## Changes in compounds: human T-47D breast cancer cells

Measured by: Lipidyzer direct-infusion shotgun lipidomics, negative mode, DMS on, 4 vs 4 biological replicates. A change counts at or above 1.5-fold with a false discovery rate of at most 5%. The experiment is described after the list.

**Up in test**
PC 16:0_20:5: 4×, q=1e-08; PC 16:0_20:3: 3.9×, q=1e-08; PC 16:0_20:4: 3.7×, q=2e-08; PE O-16:0_20:4: 3.4×, q=2e-08; LPE 20:4: 3.3×, q=4e-08; PC 18:0_20:5: 3.3×, q=2e-07; PE 15:0_20:4: 3.2×, q=1e-07; PC 18:0_20:3: 3.2×, q=2e-08; PE 18:1_20:5: 3.1×, q=1e-08; PE P-18:1_20:5: 3.1×, q=6e-08; PE 18:1_20:4: 3.1×, q=1e-08; PE P-16:0_20:5: 3×, q=7e-08; PC 15:0_18:2: 3×, q=7e-08; PC 15:0_20:3: 2.9×, q=4e-07; PE P-16:0_20:4: 2.9×, q=1e-08; PC 18:0_20:4: 2.9×, q=4e-08; PE P-18:1_20:4: 2.8×, q=2e-08; PE P-18:0_20:5: 2.8×, q=6e-08; PE 18:2_20:4: 2.8×, q=7e-08; PE P-18:0_20:4: 2.8×, q=1e-08; LPC 20:4: 2.7×, q=3e-05; PE 18:1_20:3: 2.7×, q=4e-08; PE 16:0_20:4: 2.7×, q=1e-08; PE 16:0_20:5: 2.7×, q=3e-08; PC 18:2_20:3: 2.7×, q=2e-07; LPE 20:3: 2.7×, q=4e-07.
PC 14:0_20:3: 2.7×, q=8e-08; PE O-16:0_20:3: 2.7×, q=1e-06; PE O-18:0_20:5: 2.6×, q=4e-08; PE 16:0_20:3: 2.6×, q=4e-08; PC 18:2_20:4: 2.6×, q=1e-06; PE P-16:0_22:4: 2.6×, q=4e-08; PC 15:0_20:4: 2.6×, q=1e-06; PC 14:0_20:4: 2.5×, q=8e-08; PE 18:2_20:3: 2.5×, q=1e-06; PE 16:0_22:4: 2.4×, q=4e-08; PE O-18:0_20:4: 2.4×, q=1e-08; PE 14:0_20:3: 2.4×, q=2e-06; PE P-18:0_20:3: 2.4×, q=2e-07; PE 14:0_22:4: 2.3×, q=1e-05; PC 18:1_20:3: 2.3×, q=2e-07; PE 14:0_20:4: 2.3×, q=2e-07; PC 16:0_18:3: 2.3×, q=2e-06; PE P-18:1_18:2: 2.3×, q=2e-05; PE 17:0_20:4: 2.3×, q=1e-07; PE O-16:0_22:5: 2.2×, q=3e-07; PE 18:0_20:5: 2.2×, q=1e-07; PE 18:0_20:4: 2.2×, q=6e-08; PC 18:1_20:5: 2.2×, q=1e-06; PC 18:2_18:2: 2.2×, q=2e-07; PE O-18:0_20:3: 2.1×, q=4e-07; PC 12:0_18:1: 2.1×, q=2e-06.
PC 17:0_18:2: 2.1×, q=2e-06; PE 16:0_22:5: 2.1×, q=8e-08; PC 12:0_16:0: 2.1×, q=1e-06; PE P-18:0_22:4: 2.1×, q=3e-05; PC 12:0_18:0: 2×, q=1e-06; PC 16:0_18:2: 2×, q=8e-07; LPE 18:2: 2×, q=2e-06; PE P-18:1_20:3: 2×, q=1e-06; PE P-16:0_20:3: 2×, q=5e-07; PC 18:1_20:4: 2×, q=5e-07; PE 16:0_18:2: 2×, q=7e-08; PE 18:1_18:3: 2×, q=1e-06; PE P-18:1_22:4: 1.9×, q=3e-05; PE 18:1_18:2: 1.9×, q=4e-07; PE 17:0_20:3: 1.9×, q=2e-06; PE 18:2_14:1: 1.9×, q=8e-06; PC 17:0_20:3: 1.9×, q=4e-05; PE 18:2_18:2: 1.9×, q=7e-06; PC 18:0_18:2: 1.9×, q=8e-07; PE P-16:0_22:5: 1.9×, q=8e-07; PE 16:0_18:3: 1.9×, q=7e-06; PE 18:0_20:3: 1.8×, q=1e-06; PC 17:0_20:4: 1.8×, q=9e-05; PE 15:0_16:1: 1.8×, q=7e-06; PE 15:0_22:4: 1.8×, q=5e-05; LPC 18:2: 1.8×, q=2e-05.
PC 12:0_20:4: 1.8×, q=0.0009; PC 14:0_18:2: 1.8×, q=2e-05; PE 15:0_18:1: 1.7×, q=9e-07; PE 15:0_16:0: 1.7×, q=1e-06; PC 18:0_18:3: 1.7×, q=0.003; PE O-18:0_22:4: 1.7×, q=9e-06; PE O-16:0_18:2: 1.7×, q=7e-05; PE O-18:0_18:2: 1.7×, q=2e-06; PE 18:2_16:1: 1.7×, q=5e-05; PE 18:2_22:5: 1.6×, q=0.002; PC 15:0_16:1: 1.6×, q=3e-06; PE 15:0_22:5: 1.6×, q=0.0002; PE 14:0_18:2: 1.6×, q=0.0001; PE O-18:0_22:5: 1.6×, q=5e-05; PE 17:0_18:2: 1.6×, q=9e-05; PE 18:1_22:4: 1.6×, q=2e-05; PE P-18:0_18:2: 1.6×, q=0.0002; PE 18:2_22:4: 1.6×, q=0.003; PE 16:0_20:2: 1.6×, q=3e-05; PC 18:2_16:1: 1.6×, q=8e-06; PE P-16:1_18:1: 1.6×, q=0.0002; PE 17:0_20:2: 1.5×, q=0.0001; PE P-18:0_22:5: 1.5×, q=8e-05; PE 18:0_18:2: 1.5×, q=3e-05; PC 20:0_20:4: 1.5×, q=0.0001.

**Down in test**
PC 18:1_20:1: 2.9×, q=1e-08; PE 18:0_20:1: 2.7×, q=5e-08; PE 18:1_20:1: 2.5×, q=3e-08; PC 16:0_20:1: 2.5×, q=4e-08; PE 16:0_20:1: 2.5×, q=7e-08; PC 16:0_22:1: 2.5×, q=2e-06; PC 18:1_22:1: 2.4×, q=3e-07; PC 14:0_20:1: 2.4×, q=8e-08; PC 16:0_22:2: 2.3×, q=1e-05; PC 18:1_20:0: 2.1×, q=2e-06; PE P-18:0_20:1: 2.1×, q=1e-05; PE P-16:0_20:1: 2.1×, q=7e-06; PC 18:1_22:2: 2.1×, q=9e-05.
PE 18:1_22:1: 2.1×, q=1e-06; PC 14:1_18:1: 2.1×, q=0.005; PC 18:1_22:6: 2×, q=7e-06; PC 18:0_20:1: 1.9×, q=2e-06; PC 16:1_20:0: 1.9×, q=5e-06; LPE 20:1: 1.9×, q=3e-06; PC 18:1_18:1: 1.8×, q=2e-06; PE O-18:0_20:1: 1.7×, q=7e-05; PC 14:1_18:0: 1.6×, q=0.03; PE P-18:1_16:0: 1.6×, q=0.0001; PC 18:1_20:2: 1.5×, q=9e-05.

The two groups: giredestrant plus palbociclib (7 days) vs DMSO. T-47D is an estrogen receptor-positive human breast cancer cell line. The cells were grown for a week with giredestrant, an oral selective estrogen receptor degrader, plus palbociclib, a CDK4/6 inhibitor that halts the cell cycle in G1, or with DMSO vehicle, and were passaged once midway. Phosphatidylcholines, phosphatidylethanolamines including ether-linked (plasmanyl and plasmenyl) forms, and lysophospholipids were measured by targeted shotgun lipidomics. The study tests whether these drugs shift membranes toward polyunsaturated fatty acids, which would make cells more prone to lipid peroxidation and ferroptosis. It found that peroxidation depends on a peroxisomal AGPAT3 pathway rather than the classical ACSL4 route.

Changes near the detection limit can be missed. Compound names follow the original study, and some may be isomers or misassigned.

Most of the lipids that rise carry a 20-carbon polyunsaturated chain (20:3, 20:4 or 20:5), in diacyl, ether-linked and lyso forms alike. Most that fall carry a monounsaturated 20:1 or 22:1 chain. This fits a shift from monounsaturated toward polyunsaturated membrane lipids, the kind of change that raises susceptibility to ferroptosis.